Lysine (entries 1 to 275 of 826)

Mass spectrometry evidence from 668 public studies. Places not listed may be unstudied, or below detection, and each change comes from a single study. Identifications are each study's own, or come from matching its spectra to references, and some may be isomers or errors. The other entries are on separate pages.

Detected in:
• blood plasma (Homo sapiens) [73 studies]
• blood serum (Homo sapiens) [38 studies]
• liver (Mus musculus) [38 studies]
• blood serum (Mus musculus) [34 studies]
• blood plasma (Mus musculus) [25 studies]
• urine (Homo sapiens) [17 studies]
• heart (Mus musculus) [16 studies]
• feces (Homo sapiens) [14 studies]
• feces (Mus musculus) [11 studies]
• cecal contents (Mus musculus) [11 studies]
• cultured cells (Escherichia coli) [10 studies]
• kidney (Mus musculus) [10 studies]
• skeletal muscle (Mus musculus) [9 studies]
• infected red blood cells (Plasmodium falciparum with Homo sapiens) [9 studies]
• gastrocnemius muscle (Mus musculus) [8 studies]
• liver (Rattus norvegicus) [8 studies]
• cerebrospinal fluid (Homo sapiens) [7 studies]
• K562 cells (Homo sapiens) [7 studies]
• lung (Mus musculus) [7 studies]
• brain (Mus musculus) [6 studies]
• bone marrow-derived macrophages (Mus musculus) [6 studies]
• cerebrospinal fluid (Mus musculus) [6 studies]
• blood plasma (Rattus norvegicus) [6 studies]
• cultured cells (Saccharomyces cerevisiae) [6 studies]
• liver (Homo sapiens) [5 studies]
• saliva (Homo sapiens) [5 studies]
• MCF7 cells (Homo sapiens) [5 studies]
• red blood cells (Homo sapiens) [5 studies]
• MDA-MB-231 cells (Homo sapiens) [5 studies]
• urine (Mus musculus) [5 studies]
• hippocampus (Mus musculus) [5 studies]
• feces (microbial community with Homo sapiens) [5 studies]
• blood (Homo sapiens) [4 studies]
• left ventricle (Homo sapiens) [4 studies]
• A549 cells (Homo sapiens) [4 studies]
• heart (Rattus norvegicus) [4 studies]
• blood serum (Rattus norvegicus) [4 studies]
• skeletal muscle (Bos taurus) [3 studies]
• whole body (Drosophila melanogaster) [3 studies]
• skeletal muscle (Homo sapiens) [3 studies]
• HEK293T cells (Homo sapiens) [3 studies]
• leaf (Lactuca sativa) [3 studies]
• peritoneal macrophages (Mus musculus) [3 studies]
• retina (Mus musculus) [3 studies]
• CD8+ T cells (Mus musculus) [3 studies]
• spleen (Mus musculus) [3 studies]
• cecum (Mus musculus) [3 studies]
• cortex (Mus musculus) [3 studies]
• hippocampus (Rattus norvegicus) [3 studies]
• cultured cells (Streptococcus mutans) [3 studies]
• leaf (Zea mays) [3 studies]
• shoot (Arabidopsis thaliana) [2 studies]
• seedling (Arabidopsis thaliana) [2 studies]
• root (Arabidopsis thaliana) [2 studies]
• duodenum (Canis lupus familiaris) [2 studies]
• ileum (Canis lupus familiaris) [2 studies]
• colon (Canis lupus familiaris) [2 studies]
• rectum (Canis lupus familiaris) [2 studies]
• larva (Danio rerio) [2 studies]
• liver (Danio rerio) [2 studies]
• head (Drosophila melanogaster) [2 studies]
• cultured cells (Fusobacterium nucleatum) [2 studies]
• breast cancer cell lines (Homo sapiens) [2 studies]
• kidney cancer cell lines (Homo sapiens) [2 studies]
• liver cancer cell lines (Homo sapiens) [2 studies]
• prostate cancer cell lines (Homo sapiens) [2 studies]
• MDA-MB-468 cells (Homo sapiens) [2 studies]
• AML cell lines (Homo sapiens) [2 studies]
• vitreous humor (Homo sapiens) [2 studies]
• fibroblasts (Homo sapiens) [2 studies]
• pluripotent stem cells (Homo sapiens) [2 studies]
• induced neurons (Homo sapiens) [2 studies]
• PC-3 cells (Homo sapiens) [2 studies]
• multiple myeloma cells (Homo sapiens) [2 studies]
• platelets (Homo sapiens) [2 studies]
• HT-1080 cells (Homo sapiens) [2 studies]
• xenograft tumor (Homo sapiens with Mus musculus) [2 studies]
• A375 cells (Homo sapiens) [2 studies]
• right ventricle (Homo sapiens) [2 studies]
• cerebellum (Homo sapiens) [2 studies]
• U2OS cells (Homo sapiens) [2 studies]
• HEK293 cells (Homo sapiens) [2 studies]
• SEM cells (Homo sapiens) [2 studies]
• embryo (Hordeum vulgare) [2 studies]
• cecal contents (Mesocricetus auratus) [2 studies]
• bone marrow (Mus musculus) [2 studies]
• placenta (Mus musculus) [2 studies]
• soleus muscle (Mus musculus) [2 studies]
• blood (Mus musculus) [2 studies]
• quadriceps muscle (Mus musculus) [2 studies]
• small intestine contents (Mus musculus) [2 studies]
• cecal contents (Mus musculus with Clostridium sporogenes) [2 studies]
• feces (Mus musculus with Clostridium sporogenes) [2 studies]
• heart ventricle (Mus musculus) [2 studies]
• brown adipose tissue (Mus musculus) [2 studies]
• CD4+ T cells (Mus musculus) [2 studies]
• red blood cells (Mus musculus) [2 studies]
• colon (Mus musculus) [2 studies]
• cerebral cortex (Mus musculus) [2 studies]
• colon contents (Mus musculus) [2 studies]
• small intestine (Mus musculus) [2 studies]
• frontal cortex (Mus musculus) [2 studies]
• leaf (Oryza sativa) [2 studies]
• urine (Rattus norvegicus) [2 studies]
• right ventricle (Rattus norvegicus) [2 studies]
• cultured cells (Salmonella enterica) [2 studies]
• cultured cells (Staphylococcus aureus) [2 studies]
• feces (microbial community with Mus musculus) [2 studies]
• sea ice (microbial community) [2 studies]
• seawater (microbial community) [2 studies]
• surface seawater (microbial community) [2 studies]
• cultured cells (Acinetobacter johnsonii) [1 study]
• cultured cells (Acinetobacter radioresistens) [1 study]
• eggs (Aedes albopictus) [1 study]
• edible part (Allium cepa) [1 study]
• edible part (Allium sativum) [1 study]
• bulb (Allium sativum) [1 study]
• whole animal (Aphaenogaster picea) [1 study]
• whole body (Apis mellifera) [1 study]
• gut (Apis mellifera) [1 study]
• brain (Apis mellifera) [1 study]
• seedling shoots (Arabidopsis thaliana) [1 study]
• inflorescence (Arabidopsis thaliana) [1 study]
• leaf (Arabidopsis thaliana) [1 study]
• cultured cells (Auxenochlorella protothecoides) [1 study]
• cultured cells (Bacillus subtilis) [1 study]
• cultured cells (Beauveria bassiana) [1 study]
• edible part (Beta vulgaris) [1 study]
• blood serum (Bos indicus) [1 study]
• blood serum (Bos taurus) [1 study]
• blood plasma (Bos taurus) [1 study]
• uterine fluid (Bos taurus) [1 study]
• hypocotyl explant (Brassica napus) [1 study]
• whole animal (Caenorhabditis elegans) [1 study]
• L1 larva (Caenorhabditis elegans) [1 study]
• cultured cells (Candida albicans) [1 study]
• biceps femoris muscle (Canis lupus familiaris) [1 study]
• long digital extensor muscle (Canis lupus familiaris) [1 study]
• blood serum (Canis lupus familiaris) [1 study]
• MDCK cells (Canis lupus familiaris) [1 study]
• blood plasma (Canis lupus familiaris) [1 study]
• feces (Canis lupus familiaris) [1 study]
• blood plasma (Capra hircus) [1 study]
• milk (Capra hircus) [1 study]
• edible part (Capsicum annuum) [1 study]
• cultured cells (Chlamydomonas reinhardtii) [1 study]
• edible part (Cicer arietinum) [1 study]
• mother bulb (Corydalis yanhusuo) [1 study]
• son bulb (Corydalis yanhusuo) [1 study]
• embryo (Danio rerio) [1 study]
• brain (Danio rerio) [1 study]
• eye (Danio rerio) [1 study]
• fin (Danio rerio) [1 study]
• heart (Danio rerio) [1 study]
• intestine (Danio rerio) [1 study]
• muscle (Danio rerio) [1 study]
• blood serum (Danio rerio) [1 study]
• larva (Drosophila melanogaster) [1 study]
• whole body (Drosophila pseudoobscura) [1 study]
• whole body (Drosophila sechellia) [1 study]
• whole body (Drosophila simulans) [1 study]
• larva (Duponchelia fovealis) [1 study]
• larva (Duponchelia fovealis with Beauveria bassiana) [1 study]
• cultured cells (Eggerthella lenta) [1 study]
• fruit (Eriobotrya japonica) [1 study]
• feces (Felis catus) [1 study]
• fruit (Fragaria x ananassa) [1 study]
• cultured cells (Fragilariopsis cylindrus) [1 study]
• cultured cells (Haemophilus influenzae) [1 study]
• latex (Hevea brasiliensis) [1 study]
• autonomic ganglia cancer cell lines (Homo sapiens) [1 study]
• biliary tract cancer cell lines (Homo sapiens) [1 study]
• bone cancer cell lines (Homo sapiens) [1 study]
• central nervous system cancer cell lines (Homo sapiens) [1 study]
• endometrium cancer cell lines (Homo sapiens) [1 study]
• haematopoietic and lymphoid cancer cell lines (Homo sapiens) [1 study]
• large intestine cancer cell lines (Homo sapiens) [1 study]
• lung cancer cell lines (Homo sapiens) [1 study]
• esophagus cancer cell lines (Homo sapiens) [1 study]
• ovary cancer cell lines (Homo sapiens) [1 study]
• pancreas cancer cell lines (Homo sapiens) [1 study]
• pleura cancer cell lines (Homo sapiens) [1 study]
• salivary gland cancer cell lines (Homo sapiens) [1 study]
• skin cancer cell lines (Homo sapiens) [1 study]
• soft tissue cancer cell lines (Homo sapiens) [1 study]
• stomach cancer cell lines (Homo sapiens) [1 study]
• thyroid cancer cells (Homo sapiens) [1 study]
• upper aerodigestive tract cancer cell lines (Homo sapiens) [1 study]
• urinary tract cancer cells (Homo sapiens) [1 study]
• pancreas (Homo sapiens) [1 study]
• breast (Homo sapiens) [1 study]
• scalp (Homo sapiens) [1 study]
• Jurkat cells (Homo sapiens) [1 study]
• armpit skin surface (Homo sapiens) [1 study]
• melanoma cells (Homo sapiens) [1 study]
• sputum (Homo sapiens) [1 study]
• pancreatic cyst fluid (Homo sapiens) [1 study]
• BeWo cells (Homo sapiens) [1 study]
• prostate (Homo sapiens) [1 study]
• bone marrow plasma (Homo sapiens) [1 study]
• muscle (Homo sapiens) [1 study]
• HT-29 cells (Homo sapiens) [1 study]
• breast milk (Homo sapiens) [1 study]
• HepG2 cells (Homo sapiens) [1 study]
• B-cell ALL cell lines (Homo sapiens) [1 study]
• CML cell lines (Homo sapiens) [1 study]
• Ewing sarcoma cell lines (Homo sapiens) [1 study]
• T-cell lymphoma cell lines (Homo sapiens) [1 study]
• bile duct cancer cell lines (Homo sapiens) [1 study]
• chondrosarcoma cell lines (Homo sapiens) [1 study]
• colorectal cancer cell lines (Homo sapiens) [1 study]
• endometrial cancer cell lines (Homo sapiens) [1 study]
• esophageal cancer cell lines (Homo sapiens) [1 study]
• giant cell tumor cells (Homo sapiens) [1 study]
• glioma cells (Homo sapiens) [1 study]
• NSCLC cell lines (Homo sapiens) [1 study]
• small cell lung cancer cells (Homo sapiens) [1 study]
• Burkitt lymphoma cell lines (Homo sapiens) [1 study]
• Hodgkin lymphoma cell lines (Homo sapiens) [1 study]
• medulloblastoma cell lines (Homo sapiens) [1 study]
• melanoma cell lines (Homo sapiens) [1 study]
• mesothelioma cell lines (Homo sapiens) [1 study]
• neuroblastoma cell lines (Homo sapiens) [1 study]
• osteosarcoma cell lines (Homo sapiens) [1 study]
• ovarian cancer cell lines (Homo sapiens) [1 study]
• pancreatic cancer cell lines (Homo sapiens) [1 study]
• skin fibroblasts (Homo sapiens) [1 study]
• cord blood plasma (Homo sapiens) [1 study]
• foreskin (Homo sapiens) [1 study]
• HTR-8/SVneo cells (Homo sapiens) [1 study]
• blood serum (Homo sapiens with Plasmodium falciparum) [1 study]
• feces (Homo sapiens with microbial community) [1 study]
• OVCAR-8 cells (Homo sapiens) [1 study]
• NCI/ADR-RES cells (Homo sapiens) [1 study]
• jejunum lumen (Homo sapiens) [1 study]
• 8988T cells (Homo sapiens) [1 study]
• melanoma xenograft tumor (Homo sapiens with Mus musculus) [1 study]
• blood platelets (Homo sapiens) [1 study]
• induced pluripotent stem cells (Homo sapiens) [1 study]
• lung progenitor cells (Homo sapiens) [1 study]
• HaCaT cells (Homo sapiens) [1 study]
• HK-2 cells (Homo sapiens) [1 study]
• 786-O cells (Homo sapiens) [1 study]
• 786-M1A cells (Homo sapiens) [1 study]
• 786-M2A cells (Homo sapiens) [1 study]
• HOG cells (Homo sapiens) [1 study]
• intestinal lumen (Homo sapiens) [1 study]
• stool (Homo sapiens) [1 study]
• neutrophils (Homo sapiens) [1 study]
• thyroid (Homo sapiens) [1 study]
• hPSC-derived Schwann cells (Homo sapiens) [1 study]
• fallopian tube epithelial cells (Homo sapiens) [1 study]
• ovarian cancer cells (Homo sapiens) [1 study]
• BIN-67 cells (Homo sapiens) [1 study]
• UOK262 cells (Homo sapiens) [1 study]
• A549 cells (Homo sapiens with Rickettsia parkeri) [1 study]
• amniotic fluid (Homo sapiens) [1 study]
• inferior temporal gyrus (Homo sapiens) [1 study]
• ICC21 cells (Homo sapiens) [1 study]
• prostate tumor xenograft (Homo sapiens with Mus musculus) [1 study]
• tumor-associated myeloid cells (Homo sapiens) [1 study]
• colorectal cancer cells (Homo sapiens) [1 study]
• esophagus (Homo sapiens) [1 study]
• rectal tumor (Homo sapiens) [1 study]
• KURAMOCHI cells (Homo sapiens) [1 study]
• cortical organoids (Homo sapiens) [1 study]
• CD8 CAR-T cells (Homo sapiens) [1 study]
• feces (Homo sapiens with Campylobacter) [1 study]
• primary tumor (Homo sapiens) [1 study]
• metastatic tumor (Homo sapiens) [1 study]
• glioblastoma cells (Homo sapiens) [1 study]
• JHOC-5 cells (Homo sapiens) [1 study]
• skin-derived cells (Homo sapiens) [1 study]
• BT-474 cells (Homo sapiens) [1 study]
• CAL-120 cells (Homo sapiens) [1 study]